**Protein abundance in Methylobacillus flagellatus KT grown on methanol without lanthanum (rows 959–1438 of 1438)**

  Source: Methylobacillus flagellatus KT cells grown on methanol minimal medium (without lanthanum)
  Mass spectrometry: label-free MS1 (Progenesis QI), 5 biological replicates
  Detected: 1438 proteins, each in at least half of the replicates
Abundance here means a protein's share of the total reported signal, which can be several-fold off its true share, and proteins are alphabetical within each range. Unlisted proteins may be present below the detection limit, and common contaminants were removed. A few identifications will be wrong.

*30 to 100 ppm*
  cysG, Siroheme synthase
  dnaA, Chromosomal replication initiator protein DnaA
  dxr, 1-deoxy-D-xylulose 5-phosphate reductoisomerase
  glgA, Glycogen synthase
  gshB, Glutathione synthetase
  hflX, GTPase HflX
  hisE, Phosphoribosyl-ATP pyrophosphatase
  hslO, 33 kDa chaperonin
  lpxB, Lipid-A-disaccharide synthase
  Mfla_0009, Serine aminopeptidase S33 domain-containing protein
  Mfla_0108, PepSY-associated TM helix
  Mfla_0115, Nitroreductase domain-containing protein
  Mfla_0137, KpsF/GutQ family protein
  Mfla_0145, Nucleotide-binding protein Mfla_0145
  Mfla_0183, Putative proline rich signal peptide protein
  Mfla_0214, Two component, sigma54 specific, transcriptional regulator, Fis family
  Mfla_0229, Short-chain dehydrogenase/reductase SDR
  Mfla_0242, ABC transporter domain-containing protein
  Mfla_0310, Cupin type-1 domain-containing protein
  Mfla_0314, Coenzyme A biosynthesis bifunctional protein CoaBC
  Mfla_0399, D-isomer specific 2-hydroxyacid dehydrogenase, NAD-binding protein
  Mfla_0489, Two component transcriptional regulator, winged helix family
  Mfla_0598, dNK domain-containing protein
  Mfla_0699, DUF971 domain-containing protein
  Mfla_0726, HTH lysR-type domain-containing protein
  Mfla_0754, Glycosyl transferase, group 1
  Mfla_0757, Uncharacterized protein
  Mfla_0856, RNA polymerase sigma factor
  Mfla_0941, N-acetyltransferase domain-containing protein
  Mfla_1128, AAA domain-containing protein
  Mfla_1144, Polyketide_cyc domain-containing protein
  Mfla_1185, Thioredoxin
  Mfla_1204, Ribosome biogenesis GTPase A
  Mfla_1212, ATP-dependent helicase HrpA
  Mfla_1523, Zinc metalloprotease
  Mfla_1569, FMN_red domain-containing protein
  Mfla_1582, Flavoprotein domain-containing protein
  Mfla_1592, Efflux pump membrane transporter
  Mfla_1618, ABC transporter domain-containing protein
  Mfla_1882, PDZ domain-containing protein
  Mfla_1918, Fumarate hydratase class I
  Mfla_1926, Cyclic nucleotide-binding domain-containing protein
  Mfla_1964, Flagellin_D0/D1 domain-containing protein
  Mfla_2022, DUF3485 domain-containing protein
  Mfla_2073, CYTOSOL_AP domain-containing protein
  Mfla_2095, Lipoprotein releasing system, transmembrane protein, LolC/E family
  Mfla_2145, FAD_binding_3 domain-containing protein
  Mfla_2284, SIS domain-containing protein
  Mfla_2340, Cell division and transport-associated protein TolA
  Mfla_2341, Cell division and transport-associated protein TolR
  Mfla_2407, PBP domain-containing protein
  Mfla_2503, FAD_binding_3 domain-containing protein
  Mfla_2506, HIT domain-containing protein
  Mfla_2564, HTH tetR-type domain-containing protein
  Mfla_2611, Aamy domain-containing protein
  Mfla_2753, AAA_31 domain-containing protein
  mraZ, Transcriptional regulator MraZ
  murE, UDP-N-acetylmuramoyl-L-alanyl-D-glutamate--2,6-diaminopimelate ligase
  nth, Endonuclease III
  nuoC, NADH-quinone oxidoreductase subunit C
  pdxA, 4-hydroxythreonine-4-phosphate dehydrogenase
  prmB, 50S ribosomal protein L3 glutamine methyltransferase
  ribA, GTP cyclohydrolase-2
  tpiA, Triosephosphate isomerase
  truB, tRNA pseudouridine synthase B
  ureC, Urease subunit alpha
  ureG, Urease accessory protein UreG

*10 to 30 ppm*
  acpS, Holo-[acyl-carrier-protein] synthase
  alr, Alanine racemase
  argA, Amino-acid acetyltransferase
  aroE, Shikimate dehydrogenase (NADP(+))
  bioB, Biotin synthase
  bioC, Malonyl-[acyl-carrier protein] O-methyltransferase
  bioF, 8-amino-7-oxononanoate synthase
  bioH, Pimeloyl-[acyl-carrier protein] methyl ester esterase
  cas1, CRISPR-associated endonuclease Cas1
  cmk, Cytidylate kinase
  coaX, Type III pantothenate kinase
  cobQ, Cobyric acid synthase
  cobT, Nicotinate-nucleotide--dimethylbenzimidazole phosphoribosyltransferase
  cysA, Sulfate/thiosulfate import ATP-binding protein CysA
  dusB, tRNA-dihydrouridine synthase B
  fdhD, Sulfur carrier protein FdhD
  fhs, Formate--tetrahydrofolate ligase
  ftsI, Peptidoglycan D,D-transpeptidase FtsI
  glgB, 1,4-alpha-glucan branching enzyme GlgB
  greB, Transcription elongation factor GreB
  hemA, Glutamyl-tRNA reductase
  hisI, Phosphoribosyl-AMP cyclohydrolase
  ispD, 2-C-methyl-D-erythritol 4-phosphate cytidylyltransferase
  lipA, Lipoyl synthase
  lolA, Outer-membrane lipoprotein carrier protein
  lpxC, UDP-3-O-acyl-N-acetylglucosamine deacetylase
  lpxK, Tetraacyldisaccharide 4'-kinase
  Mfla_0004, Uncharacterized protein
  Mfla_0006, Glycoside hydrolase family 2, sugar binding protein
  Mfla_0020, HTH lysR-type domain-containing protein
  Mfla_0029, CutA1 divalent ion tolerance protein
  Mfla_0031, Oxidoreductase FAD/NAD(P)-binding protein
  Mfla_0034, Uroporphyrinogen-III synthase
  Mfla_0041, Uncharacterized protein
  Mfla_0087, NfeD domain-containing protein
  Mfla_0089, LemA
  Mfla_0105, ParD-like antitoxin of type II toxin-antitoxin system
  Mfla_0110, S4 RNA-binding domain-containing protein
  Mfla_0113, Bifunctional adenosylcobalamin biosynthesis protein
  Mfla_0114, Fe/B12 periplasmic-binding domain-containing protein
  Mfla_0125, DUF2237 domain-containing protein
  Mfla_0131, Ppx-GppA domain-containing protein
  Mfla_0148, Phosphoenolpyruvate-protein phosphotransferase
  Mfla_0172, Endo/exonuclease/phosphatase domain-containing protein
  Mfla_0182, Multi-sensor signal transduction histidine kinase
  Mfla_0184, 16S rRNA (cytosine(967)-C(5))-methyltransferase
  Mfla_0195, Lipid A biosynthesis acyltransferase
  Mfla_0200, Peptidase_M48 domain-containing protein
  Mfla_0206, DUF3108 domain-containing protein
  Mfla_0219, Transmembrane protein
  Mfla_0221, Permease YjgP/YjgQ
  Mfla_0224, Uncharacterized protein
  Mfla_0233, ResB domain-containing protein
  Mfla_0238, Intermembrane phospholipid transport system permease protein MlaE
  Mfla_0316, Uncharacterized protein
  Mfla_0334, Carbon starvation protein CstA
  Mfla_0336, HTH gntR-type domain-containing protein
  Mfla_0363, DNA helicase
  Mfla_0377, Adenosylmethionine-8-amino-7-oxononanoate aminotransferase apoenzyme
  Mfla_0378, D-Ala-D-Ala carboxypeptidase PBP3, Serine peptidase, MEROPS family S13
  Mfla_0384, SelT/selW/selH selenoprotein
  Mfla_0401, 20S proteasome, A and B subunits
  Mfla_0408, Leucine-rich repeat, typical subtype
  Mfla_0411, Helicase ATP-binding domain-containing protein
  Mfla_0412, Peptidase_M22 domain-containing protein
  Mfla_0432, Two component transcriptional regulator, winged helix family
  Mfla_0437, HTH cro/C1-type domain-containing protein
  Mfla_0458, GXGXG domain-containing protein
  Mfla_0462, Amino acid/amide ABC transporter substrate-binding protein, HAAT family
  Mfla_0510, Magnesium and cobalt efflux protein CorC
  Mfla_0515, CDP-diacylglycerol--serine O-phosphatidyltransferase
  Mfla_0563, 4Fe-4S Mo/W bis-MGD-type domain-containing protein
  Mfla_0571, CinA domain-containing protein
  Mfla_0575, PDZ domain-containing protein
  Mfla_0579, Multisubunit potassium/proton antiporter, PhaE subunit
  Mfla_0595, DUF4153 domain-containing protein
  Mfla_0620, Thiosulphate-binding protein
  Mfla_0625, zf-CHCC domain-containing protein
  Mfla_0636, Bacterioferritin
  Mfla_0637, Bacterioferritin
  Mfla_0639, Globin
  Mfla_0642, PlsC domain-containing protein
  Mfla_0653, Histidine kinase
  Mfla_0665, Diguanylate cyclase/phosphodiesterase with PAS/PAC and GAF sensor(S)
  Mfla_0667, GAF sensor hybrid histidine kinase
  Mfla_0716, Two component transcriptional regulator, winged helix family
  Mfla_0736, Methyltransferase
  Mfla_0753, Lipopolysaccharide heptosyltransferase I
  Mfla_0762, Toluene tolerance protein, putative
  Mfla_0803, 2Fe-2S ferredoxin-type domain-containing protein
  Mfla_0809, Aminotran_5 domain-containing protein
  Mfla_0837, Thioredoxin domain-containing protein
  Mfla_0839, NolW-like protein
  Mfla_0855, L-aspartate oxidase
  Mfla_0872, TonB-dependent receptor
  Mfla_0913, Periplasmic sensor signal transduction histidine kinase
  Mfla_0914, Dihydrofolate reductase
  Mfla_0935, Outer membrane efflux protein
  Mfla_0936, Twin-arginine translocation pathway signal
  Mfla_0945, Two component transcriptional regulator, LuxR family
  Mfla_0948, Histidine kinase domain-containing protein
  Mfla_0952, UPF0178 protein Mfla_0952
  Mfla_0958, Alkylphosphonate utilization operon protein PhnA
  Mfla_0961, DhaL domain-containing protein
  Mfla_1107, SpoU_methylase domain-containing protein
  Mfla_1124, FtsK domain-containing protein
  Mfla_1172, HTH_17 domain-containing protein
  Mfla_1177, Transcriptional regulator, XRE family
  Mfla_1183, Response regulator receiver modulated diguanylate cyclase/phosphodiesterase with PAS/PAC sensor(S)
  Mfla_1184, Histidine kinase
  Mfla_1196, Glutaredoxin domain-containing protein
  Mfla_1199, ABC transporter related protein
  Mfla_1200, AsmA
  Mfla_1208, Methyltranfer_dom domain-containing protein
  Mfla_1210, Copper chaperone PCu(A)C
  Mfla_1218, DEAD/DEAH box helicase-like protein
  Mfla_1235, PABS domain-containing protein
  Mfla_1236, THUMP domain-containing protein
  Mfla_1244, CheW-like domain-containing protein
  Mfla_1246, CheA signal transduction histidine kinases
  Mfla_1247, DNA polymerase III subunit alpha
  Mfla_1250, SGNH_hydro domain-containing protein
  Mfla_1254, Two component, sigma54 specific, transcriptional regulator, Fis family
  Mfla_1256, Globin
  Mfla_1262, Molybdopterin synthase subunit MoaD
  Mfla_1263, Molybdopterin synthase subunit MoaE
  Mfla_1264, Endopeptidase La
  Mfla_1273, Glycosyl transferase, group 1
  Mfla_1278, Polysacc_synt_2 domain-containing protein
  Mfla_1283, PAS/PAC sensor signal transduction histidine kinase
  Mfla_1298, (P)ppGpp synthetase I (GTP pyrophosphokinase), SpoT/RelA
  Mfla_1305, HlyD_D23 domain-containing protein
  Mfla_1306, Heavy metal efflux pump CzcA
  Mfla_1308, Periplasmic sensor signal transduction histidine kinase
  Mfla_1354, Succinylglutamate desuccinylase/aspartoacylase
  Mfla_1362, HTH tetR-type domain-containing protein
  Mfla_1369, Glyco_hydro_57 domain-containing protein
  Mfla_1377, Glyco_trans_2-like domain-containing protein
  Mfla_1380, tRNA threonylcarbamoyladenosine biosynthesis protein TsaE
  Mfla_1397, Phospholipase A1
  Mfla_1405, TPR_REGION domain-containing protein
  Mfla_1464, Uncharacterized protein
  Mfla_1468, Squalene/phytoene synthase
  Mfla_1510, Large ribosomal RNA subunit accumulation protein YceD
  Mfla_1526, Isoprenyl transferase
  Mfla_1575, Phosphoglycolate phosphatase
  Mfla_1580, Protein involved in biosynthesis of tetrahydromethanopterin, Orf19
  Mfla_1612, Pseudouridine synthase
  Mfla_1629, Uncharacterized protein
  Mfla_1650, ATP-grasp domain-containing protein
  Mfla_1656, Protein involved in tetrahydromethanopterin-linked formaldehyde oxidation, Orf7
  Mfla_1667, Impact N-terminal domain-containing protein
  Mfla_1695, Mur_ligase_M domain-containing protein
  Mfla_1717, Pyrrolo-quinoline quinone
  Mfla_1724, DUF3828 domain-containing protein
  Mfla_1743, ABC transporter related protein
  Mfla_1744, YhdP central domain-containing protein
  Mfla_1775, Amino acid/amide ABC transporter substrate-binding protein, HAAT family
  Mfla_1813, Pyr_redox_2 domain-containing protein
  Mfla_1837, ATPase associated with various cellular activities, AAA_3
  Mfla_1854, Lipoprotein
  Mfla_1867, Diguanylate cyclase/phosphodiesterase
  Mfla_1877, POLIIIAc domain-containing protein
  Mfla_1880, Transcriptional regulator, BolA protein family
  Mfla_1891, Peptidyl-prolyl cis-trans isomerase
  Mfla_1915, Riboflavin biosynthesis protein RibD
  Mfla_1949, MotA_ExbB domain-containing protein
  Mfla_1953, Flagella basal body P-ring formation protein FlgA
  Mfla_1956, Basal-body rod modification protein FlgD
  Mfla_1971, FliMN_C domain-containing protein
  Mfla_1981, Flg_hook domain-containing protein
  Mfla_1982, Flagellar protein FliT
  Mfla_1985, Flagellar protein FlaG protein
  Mfla_1987, Two component transcriptional regulator, LuxR family
  Mfla_1994, UDP-glucose 4-epimerase
  Mfla_2018, O-antigen polymerase
  Mfla_2032, Fe2OG dioxygenase domain-containing protein
  Mfla_2057, NADH dehydrogenase subunit E
  Mfla_2067, Phosphohistidine phosphatase, SixA
  Mfla_2069, Adenylate cyclase
  Mfla_2071, TrkA-N
  Mfla_2099, UPF0301 protein Mfla_2099
  Mfla_2108, Pyridoxal phosphate homeostasis protein
  Mfla_2113, dTTP/UTP pyrophosphatase
  Mfla_2117, Nicotinate-nucleotide pyrophosphorylase (Carboxylating)
  Mfla_2118, T2SP_E domain-containing protein
  Mfla_2128, Lactamase_B domain-containing protein
  Mfla_2141, T2SP_E domain-containing protein
  Mfla_2142, Type II secretion system protein
  Mfla_2144, FAD_binding_3 domain-containing protein
  Mfla_2172, Putative nitrate transporter component, nrtA
  Mfla_2176, Sigma-54 factor interaction domain-containing protein
  Mfla_2189, Peptidase_M23 domain-containing protein
  Mfla_2209, Riboflavin biosynthesis protein
  Mfla_2223, ABC transporter related protein
  Mfla_2230, Nudix hydrolase domain-containing protein
  Mfla_2243, Fructose-1,6-bisphosphate aldolase
  Mfla_2251, Ribosomal RNA small subunit methyltransferase E
  Mfla_2315, Proline iminopeptidase
  Mfla_2317, PKHD-type hydroxylase Mfla_2317
  Mfla_2365, ABC transporter permease
  Mfla_2425, MFS domain-containing protein
  Mfla_2436, Uncharacterized protein
  Mfla_2448, DUF4124 domain-containing protein
  Mfla_2454, Deoxyguanosinetriphosphate triphosphohydrolase-like protein
  Mfla_2481, Methionine biosynthesis MetW
  Mfla_2487, DUF4124 domain-containing protein
  Mfla_2507, TonB_C domain-containing protein
  Mfla_2510, AAA domain-containing protein
  Mfla_2532, HlyD_D23 domain-containing protein
  Mfla_2540, Isochorismatase domain-containing protein
  Mfla_2542, ribonucleoside-diphosphate reductase
  Mfla_2565, Uncharacterized protein
  Mfla_2572, Catalase-related peroxidase
  Mfla_2579, Quinoprotein dehydrogenase-associated SoxYZ-like carrier
  Mfla_2585, Biotin_lipoyl_2 domain-containing protein
  Mfla_2587, Multi-sensor hybrid histidine kinase
  Mfla_2610, DED domain-containing protein
  Mfla_2612, MscS Mechanosensitive ion channel
  Mfla_2626, GGDEF domain-containing protein
  Mfla_2628, Diguanylate cyclase/phosphodiesterase (GGDEF & EAL domains) with PAS/PAC and GAF sensor(S)
  Mfla_2635, MltA domain-containing protein
  Mfla_2640, DegT/DnrJ/EryC1/StrS aminotransferase
  Mfla_2645, PglD_N domain-containing protein
  Mfla_2650, Glycosyl transferase, family 2
  Mfla_2653, TonB-dependent receptor
  Mfla_2656, Multi-sensor hybrid histidine kinase
  Mfla_2668, Lipoprotein
  Mfla_2674, SPOR domain-containing protein
  Mfla_2709, Uncharacterized protein
  Mfla_2734, Glutamine amidotransferase type-2 domain-containing protein
  Mfla_2737, Diguanylate cyclase/phosphodiesterase
  mltF, Membrane-bound lytic murein transglycosylase F
  mltG, Endolytic murein transglycosylase
  mpl, UDP-N-acetylmuramate--L-alanyl-gamma-D-glutamyl-meso-2,6-diaminoheptandioate ligase
  mrdA, Peptidoglycan D,D-transpeptidase MrdA
  murG, UDP-N-acetylglucosamine--N-acetylmuramyl-(pentapeptide) pyrophosphoryl-undecaprenol N-acetylglucosamine transferase
  nadK, NAD kinase
  nrdR, Transcriptional repressor NrdR
  ntrC, DNA-binding transcriptional regulator NtrC
  pcm, Protein-L-isoaspartate O-methyltransferase
  ppk, Polyphosphate kinase
  prmC, Release factor glutamine methyltransferase
  queA, S-adenosylmethionine:tRNA ribosyltransferase-isomerase
  rep, ATP-dependent DNA helicase Rep
  rlmJ, Ribosomal RNA large subunit methyltransferase J
  rnc, Ribonuclease 3
  rppH, RNA pyrophosphohydrolase
  rsgA, Small ribosomal subunit biogenesis GTPase RsgA
  rsmA, Ribosomal RNA small subunit methyltransferase A
  rsmI, Ribosomal RNA small subunit methyltransferase I
  smc, Chromosome partition protein Smc
  smpB, SsrA-binding protein
  thyA1, Thymidylate synthase
  tmk, Thymidylate kinase
  trpD, Anthranilate phosphoribosyltransferase
  trpF, N-(5'-phosphoribosyl)anthranilate isomerase
  tsaD, tRNA N6-adenosine threonylcarbamoyltransferase
  ttcA, tRNA-cytidine(32) 2-sulfurtransferase
  ung, Uracil-DNA glycosylase
  ydiU, Protein nucleotidyltransferase YdiU

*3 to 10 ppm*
  birA, Bifunctional ligase/repressor BirA
  cheD, Probable chemoreceptor glutamine deamidase CheD
  cynS, Cyanate hydratase
  dnaG, DNA primase
  fliP, Flagellar biosynthetic protein FliP
  ftsQ, Cell division protein FtsQ
  ispE, 4-diphosphocytidyl-2-C-methyl-D-erythritol kinase
  lpxH, UDP-2,3-diacylglucosamine hydrolase
  Mfla_0005, STAS domain-containing protein
  Mfla_0039, GGDEF domain-containing protein
  Mfla_0092, Bestrophin
  Mfla_0100, Phosphoglycerate mutase
  Mfla_0177, Deoxyguanosinetriphosphate triphosphohydrolase-like protein
  Mfla_0223, DNA polymerase III, chi subunit
  Mfla_0226, Peptidase_S11 domain-containing protein
  Mfla_0307, MscS Mechanosensitive ion channel
  Mfla_0329, ANTAR domain-containing protein
  Mfla_0332, ABC transporter, ATP-binding/permease protein
  Mfla_0389, Uncharacterized protein
  Mfla_0391, Circularly permuted ATP-grasp type 2 domain-containing protein
  Mfla_0396, DUF3656 domain-containing protein
  Mfla_0410, Integron integrase
  Mfla_0413, [Ribosomal protein S18]-alanine N-acetyltransferase
  Mfla_0414, UDG domain-containing protein
  Mfla_0438, Glutamine amidotransferase type-1 domain-containing protein
  Mfla_0459, Glutamate synthase (NADPH) GltB2 subunit
  Mfla_0504, Heavy metal efflux pump CzcA
  Mfla_0529, GGDEF domain-containing protein
  Mfla_0565, HTH gntR-type domain-containing protein
  Mfla_0601, CRISPR-associated helicase, Cas3 family
  Mfla_0614, Thiosulphate-binding protein
  Mfla_0622, Alginate_exp domain-containing protein
  Mfla_0623, Corrinoid adenosyltransferase
  Mfla_0635, HMA domain-containing protein
  Mfla_0658, RCK N-terminal domain-containing protein
  Mfla_0731, Cell division protein FtsX
  Mfla_0743, Acriflavin resistance protein
  Mfla_0745, RND efflux system, outer membrane lipoprotein, NodT
  Mfla_0755, Lipopolysaccharide core heptose(I) kinase
  Mfla_0761, Haloacid dehalogenase-like hydrolase
  Mfla_0768, Lipopolysaccharide heptosyltransferase II
  Mfla_0815, Two component transcriptional regulator, LuxR family
  Mfla_0821, Lysozyme
  Mfla_0838, JmjC domain-containing protein
  Mfla_0844, Uncharacterized protein
  Mfla_0857, RseA_N domain-containing protein
  Mfla_0869, Surface-adhesin protein E-like domain-containing protein
  Mfla_0898, Ferritin-like domain-containing protein
  Mfla_0902, Xcc1710-like domain-containing protein
  Mfla_0907, Diguanylate cyclase/phosphodiesterase
  Mfla_0939, UPF0313 protein Mfla_0939
  Mfla_0943, Cytochrome bd quinol oxidase subunit 1 apoprotein
  Mfla_0949, DUF2490 domain-containing protein
  Mfla_0951, Outer membrane lipoprotein Blc
  Mfla_1127, FecR domain-containing protein
  Mfla_1159, Peptidase_M48 domain-containing protein
  Mfla_1175, Type I restriction enzyme R Protein
  Mfla_1213, Lytic murein transglycosylase
  Mfla_1216, Restriction modification system DNA specificity domain
  Mfla_1275, Glycosyl transferase, group 1
  Mfla_1276, Epimerase domain-containing protein
  Mfla_1280, Pribosyltran domain-containing protein
  Mfla_1304, Outer membrane efflux protein
  Mfla_1307, Two component transcriptional regulator, winged helix family
  Mfla_1322, Pseudouridine synthase
  Mfla_1359, RND efflux system, outer membrane lipoprotein, NodT
  Mfla_1375, YdjC-like protein
  Mfla_1389, TPR_REGION domain-containing protein
  Mfla_1469, Squalene/phytoene synthase
  Mfla_1470, Amino_oxidase domain-containing protein
  Mfla_1480, Methyltransf_11 domain-containing protein
  Mfla_1543, HAD-superfamily hydrolase subfamily IA, variant 3
  Mfla_1545, Aldolase_II domain-containing protein
  Mfla_1577, Amidohydro-rel domain-containing protein
  Mfla_1579, (5-formylfuran-3-yl)methyl phosphate synthase
  Mfla_1581, Pterin-binding domain-containing protein
  Mfla_1591, RND efflux system, outer membrane lipoprotein, NodT
  Mfla_1657, ATP-grasp domain-containing protein
  Mfla_1659, ATP-grasp domain-containing protein
  Mfla_1711, Rieske domain-containing protein
  Mfla_1715, Histidine kinase
  Mfla_1722, MTS domain-containing protein
  Mfla_1739, Glycosyl transferase, group 1
  Mfla_1751, DNA helicase/exodeoxyribonuclease V, subunit A
  Mfla_1752, PDDEXK_1 domain-containing protein
  Mfla_1771, ABC transporter domain-containing protein
  Mfla_1777, Formamidase
  Mfla_1786, Na+/solute symporter
  Mfla_1787, Conserved TM helix
  Mfla_1790, HTH lysR-type domain-containing protein
  Mfla_1820, Surface antigen (D15)
  Mfla_1850, SBP_bac_5 domain-containing protein
  Mfla_1873, Segregation and condensation protein B
  Mfla_1946, GTP-binding signal recognition particle SRP54, G-domain
  Mfla_1958, Flagellar basal-body rod protein FlgF
  Mfla_1973, Flg_hook domain-containing protein
  Mfla_1974, Flagellar export FliJ
  Mfla_1975, AAA domain-containing protein
  Mfla_1976, FliH domain-containing protein
  Mfla_1988, HATPase_c domain-containing protein
  Mfla_1992, STAS domain-containing protein
  Mfla_2086, AAA_31 domain-containing protein
  Mfla_2157, DNA polymerase III, delta subunit
  Mfla_2181, Pribosyltran domain-containing protein
  Mfla_2236, DUF721 domain-containing protein
  Mfla_2260, Epimerase domain-containing protein
  Mfla_2292, Glycosyl transferase, family 39
  Mfla_2296, MobB domain-containing protein
  Mfla_2371, RND efflux system, outer membrane lipoprotein, NodT
  Mfla_2382, Nudix hydrolase domain-containing protein
  Mfla_2437, Membrane fusion protein (MFP) family protein
  Mfla_2498, Branched chain amino acid: 2-keto-4-methylthiobutyrate aminotransferase
  Mfla_2502, Uncharacterized protein
  Mfla_2522, GspH domain-containing protein
  Mfla_2533, Acriflavin resistance protein
  Mfla_2567, HlyD_D23 domain-containing protein
  Mfla_2590, Response regulator receiver sensor signal transduction histidine kinase
  Mfla_2599, 6-phosphogluconate dehydrogenase, decarboxylating
  Mfla_2605, Virulence protein
  Mfla_2621, HTH lysR-type domain-containing protein
  Mfla_2647, Transferase hexapeptide repeat
  Mfla_2732, Sel1
  mnmE, tRNA modification GTPase MnmE
  mtnA, Methylthioribose-1-phosphate isomerase
  murI, Glutamate racemase
  mutL, DNA mismatch repair protein MutL
  nadD, Probable nicotinate-nucleotide adenylyltransferase
  nnrD, Multifunctional fusion protein
  priA, Primosomal protein N'
  recR, Recombination protein RecR
  rlmH, Ribosomal RNA large subunit methyltransferase H
  thiE, Thiamine-phosphate synthase
  trmD, tRNA (guanine-N(1)-)-methyltransferase
  uvrC, UvrABC system protein C
  xseA, Exodeoxyribonuclease 7 large subunit

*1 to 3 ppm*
  cca, Multifunctional CCA protein
  cysQ, 3'(2'),5'-bisphosphate nucleotidase CysQ
  Mfla_0019, CBS domain containing membrane protein
  Mfla_0211, Acriflavin resistance protein
  Mfla_0343, Sigma-54 factor interaction domain-containing protein
  Mfla_0376, Uncharacterized protein
  Mfla_0463, CN hydrolase domain-containing protein
  Mfla_0641, YgjP-like metallopeptidase domain-containing protein
  Mfla_0841, Lactamase_B domain-containing protein
  Mfla_0870, ThiF domain-containing protein
  Mfla_1651, Histidine biosynthesis
  Mfla_1892, HTH gntR-type domain-containing protein
  mutM, Formamidopyrimidine-DNA glycosylase
  queG, Epoxyqueuosine reductase
  recG, ATP-dependent DNA helicase RecG
  rlmN, Dual-specificity RNA methyltransferase RlmN

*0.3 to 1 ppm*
  Mfla_1632, Acriflavin resistance protein